Anionic metabolites in brown adipose tissue of sham-operated male mice (Mus musculus)

Interscapular brown adipose tissue was taken from adult male mice two weeks after a sham chest operation, the control procedure for thoracic aortic constriction. Metabolites were extracted from snap-frozen tissue and measured by capillary electrophoresis time-of-flight mass spectrometry in negative mode, which captures organic acids, nucleotides, sugar phosphates and cofactors.

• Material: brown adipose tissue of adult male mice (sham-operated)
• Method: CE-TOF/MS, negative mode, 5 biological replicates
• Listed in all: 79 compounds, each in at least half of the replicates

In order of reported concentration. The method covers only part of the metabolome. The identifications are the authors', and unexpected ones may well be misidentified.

• Lactic acid
• AMP
• Succinic acid
• threo-3-Methylaspartic acid or Glutamic acid
• NAD+
• Glycerol 3-phosphate
• Malic acid
• IMP
• Phosphoethanolamine
• ADP
• GMP
• UMP
• Citric acid
• 3-Hydroxybutyric acid
• Threonic acid
• Fumaric acid
• ATP
• Glucose 6-phosphate
• UDP-N-acetylglucosamine
• NADH
• FAD
• NADP+
• Adenylosuccinic acid
• 2,3-Bisphosphoglyceric acid
• GDP
• UDP-glucose
• NADPH
• Fructose 1,6-bisphosphate
• Ribulose 5-phosphate
• CDP-choline
• GTP
• Isocitric acid
• ADP-ribose
• Pantothenic acid
• Uric acid
• 3-Phosphoglyceric acid
• CoA
• 5-Oxoproline
• Acetyl-CoA
• N-Acetylaspartic acid
• CMP
• Lauric acid
• Fructose 6-phosphate
• N-Acetylglutamic acid
• 2-Hydroxyglutaric acid
• UDP-glucuronic acid
• Adenosine 3',5'-diphosphate
• CMP-N-acetylneuraminic acid
• Nonanoic acid
• GDP-mannose
• ADP-glucose
• Levulinic acid
• cis-Aconitic acid
• Glucose 1-phosphate
• Sedoheptulose 7-phosphate
• UDP
• 2-Hydroxybutyric acid
• Mucic acid
• Isobutyryl-CoA
• Malonic acid
• Glutaric acid
• 6-Phosphogluconic acid
• 2-Phosphoglyceric acid
• 2-Hydroxyisobutyric acid
• N-Acetylneuraminic acid
• N-Acetylglucosamine 6-phosphate
• 4-Methyl-2-oxopentanoic acid
• Isethionic acid
• N-Acetylglucosamine 1-phosphate
• Azelaic acid
• Decanoic acid
• 4-Acetylbutyric acid
• Phosphoenolpyruvic acid
• UTP
• Succinyl-CoA
• CDP
• Orotidine 5'-monophosphate
• PRPP
• Sebacic acid

Lactate leads the list, followed by adenine nucleotides and TCA-cycle intermediates such as succinate and malate, in keeping with a tissue with high glycolytic and mitochondrial activity. Glycerol 3-phosphate ranks high, as expected for a tissue that continually builds and breaks down triglyceride.